Title: Endogenous peptides in motilin-expressing M-cells sorted from human duodenal organoids

Human duodenal organoids were gene-edited so that the fluorescent protein Venus is made from the motilin gene, marking motilin-producing M-cells, a rare enteroendocrine cell type of the upper small intestine. The organoids were grown in medium with Notch and MEK inhibitors to boost M-cell numbers, and Venus-positive cells were then purified by fluorescence-activated cell sorting. Sorted cells were extracted and analysed without enzyme digestion, so the list reflects naturally occurring peptides such as processed hormones and prohormone fragments rather than a complete proteome.

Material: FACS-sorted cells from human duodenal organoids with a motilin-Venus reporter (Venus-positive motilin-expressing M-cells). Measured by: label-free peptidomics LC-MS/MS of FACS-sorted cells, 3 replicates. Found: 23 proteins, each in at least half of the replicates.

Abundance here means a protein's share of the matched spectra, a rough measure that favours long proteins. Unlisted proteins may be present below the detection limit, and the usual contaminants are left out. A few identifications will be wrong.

1. CHGA (Chromogranin-A); 28%
2. MLN (Promotilin); 23%
3. KRT8 (Keratin, type II cytoskeletal 8); 6.9%
4. GHRL (Appetite-regulating hormone); 5.1%
5. CCK (Cholecystokinin); 4.1%
6. PYY (Peptide YY); 2.5%
7. TFF3 (Trefoil factor 3); 2.4%
8. TMSB4X (Thymosin beta-4); 2.4%
9. GAPDH (Glyceraldehyde-3-phosphate dehydrogenase); 2.1%, found in 2 of 3
10. ACTB (Actin, cytoplasmic 1); 1.7%, found in 2 of 3
11. SST (Somatostatin); 1.7%
12. PCSK1 (Neuroendocrine convertase 1); 1.5%
13. VDAC1 (Non-selective voltage-gated ion channel VDAC1); 0.96%
14. CHGB (Secretogranin-1); 0.86%
15. CST3 (Cystatin-C); 0.77%, found in 2 of 3
16. GCG (Pro-glucagon); 0.75%
17. EPPK1 (Epiplakin); 0.65%
18. ENO1 (Alpha-enolase); 0.56%, found in 2 of 3
19. DNASE2 (Deoxyribonuclease-2-alpha); 0.43%
20. GGH (Gamma-glutamyl hydrolase); 0.43%
21. PCSK1N (ProSAAS); 0.37%, found in 2 of 3
22. HSPE1 (10 kDa heat shock protein, mitochondrial); 0.34%, found in 2 of 3
23. SCG2 (Secretogranin-2); 0.34%, found in 2 of 3

Chromogranin A and promotilin dominate, and ghrelin, cholecystokinin and peptide YY are also abundant, which fits a secretory-granule-rich endocrine cell that co-stores several gut hormones. The prohormone convertase PCSK1, its inhibitor proSAAS and secretogranins, all part of hormone processing and packaging, are also detected. Somatostatin and proglucagon peptides may partly come from other enteroendocrine cells carried through the sort. The replicates are repeat sorts from one clonal gene-edited organoid line, not separate donors.